## ATP-dependent Clp protease proteolytic subunit (Clpp) in Rattus norvegicus

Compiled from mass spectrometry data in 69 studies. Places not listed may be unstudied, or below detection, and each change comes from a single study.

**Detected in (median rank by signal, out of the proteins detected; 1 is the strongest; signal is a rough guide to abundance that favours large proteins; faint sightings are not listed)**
- submandibular gland  #640 of 4700 (1 study)
- atrial cardiomyocytes  #710 of 4400 (1 study)
- left ventricle  #890 of 5400 (1 study)
- right ventricle  #1100 of 5300 (1 study)
- kidney tubules  #1100 of 5900 (1 study)
- cerebral cortex  #1000 of 3900 (1 study)
- INS-1E cells  #1300 of 6300 (2 studies, 990 to 1700)
- medial amygdala  #1200 of 4500 (1 study)
- cerebellum molecular layer  #1300 of 5100 (1 study)
- heart  #1200 of 4400 (7 studies, 700 to 1800)
- left atrium  #1400 of 5600 (1 study)
- RCS cells  #1100 of 3400 (1 study)
- heart left ventricle  #1100 of 3300 (4 studies, 570 to 1300)
- glomerulus  #1600 of 6200 (1 study)
- kidney  #1600 of 6200 (4 studies, 1200 to 3500)
- brain  #1600 of 5700 (2 studies)
- prostate  #1300 of 3900 (1 study)
- cortical neurons  #1300 of 3300 (2 studies, 770 to 1700)
- right atrium  #1700 of 5700 (1 study)
- primitive heart tube  #1900 of 7100 (1 study)
- INS-1 cells  #1600 of 5000 (1 study)
- nucleus accumbens  #1800 of 5900 (2 studies, 1700 to 2000)
- liver  #1500 of 3700 (7 studies, 670 to 2000)
- R28 cells  #1600 of 4200 (1 study)
- cerebellar white matter  #1700 of 4900 (1 study)
- testis  #1900 of 5600 (1 study)
- heart primordium  #2200 of 7200 (1 study)
- skeletal muscle  #1500 of 3400 (1 study)
- PC12 cells  #1700 of 3700 (2 studies, 1100 to 2300)
- Sertoli cells  #1900 of 4400 (1 study)
- hippocampus  #1900 of 4400 (9 studies, middle half 1200 to 2100)
- lung  #2500 of 7600 (2 studies, 2400 to 2600)
- cultured neuronal cells  #2300 of 6300 (1 study)
- NR8383 cells  #2200 of 6000 (1 study)
- cardiomyocytes  #2000 of 4700 (2 studies, 1600 to 2300)
- bone marrow mesenchymal stromal cells  #2500 of 7300 (1 study)
- spermatocytes  #2000 of 4300 (1 study)
- visual cortex  #1300 of 1900 (1 study)
- spinal cord  #2500 of 6700 (2 studies, 2000 to 3100)
- cardiomyocyte-neuron co-culture  #1600 of 2500 (1 study)
- primary hepatocytes  #1500 of 2200 (1 study)
- neurointermediate lobe of pituitary  #2800 of 7400 (2 studies, 2400 to 3200)
- medial prefrontal cortex  #2300 of 4500 (1 study)
- neocortex  #2200 of 3300 (1 study)
- oligodendrocyte precursor cells  #2200 of 3400 (1 study)
- thymus  #2400 of 3800 (1 study)
- spermatids  #2700 of 4200 (1 study)
- frontal cortex  #2900 of 4800 (1 study)
- trigeminal ganglion  #3300 of 4800 (1 study)

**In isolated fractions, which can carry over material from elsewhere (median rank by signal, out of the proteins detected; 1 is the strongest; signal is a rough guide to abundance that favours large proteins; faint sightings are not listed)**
- INS-1E cells, membranes  #1200 of 9300 (1 study)

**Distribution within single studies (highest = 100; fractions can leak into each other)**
- left ventricle 100, right ventricle 80, left atrium 41, right atrium 30
- kidney 100, skeletal muscle 58, testis 53, lung 33
- fractions of INS-1E cells: membranes 100, whole 78, nucleus 18, cytoplasm 2

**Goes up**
- 7-day myotubes vs undifferentiated myoblasts [membrane-enriched fraction of rat L6 myoblast cell line differentiated into myotubes]: 1.4-fold (n=3)

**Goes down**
- MCAO with 7 days reperfusion vs sham [right cerebral cortex of adult rats]: 1.7-fold (n=4)

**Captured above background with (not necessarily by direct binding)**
- UV crosslinking vs no UV, after pacSph labelling [streptavidin pull-downs of pacSph-labelled sphingolipid-protein complexes from Sgpl1-knockout rat Ins1E cells]: 8.5-fold (n=4, technical repeats)

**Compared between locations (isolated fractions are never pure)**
- cytoplasm vs total lysate [Rattus norvegicus INS-1E cells]: 65-fold lower (n=3)
- nucleus vs total lysate [Rattus norvegicus INS-1E cells]: 4.4-fold lower (n=3)
- left atrium vs left ventricle [heart tissue of rats]: 2.3-fold lower (n=3)
- lung vs kidney [Rattus norvegicus]: 3.1-fold lower (n=4)
- right atrium vs right ventricle [heart tissue of rats]: 2.4-fold lower (n=3)
- leg muscle vs kidney [Rattus norvegicus]: 1.6-fold lower (n=4)
- testis vs kidney [Rattus norvegicus]: 1.9-fold lower (n=4)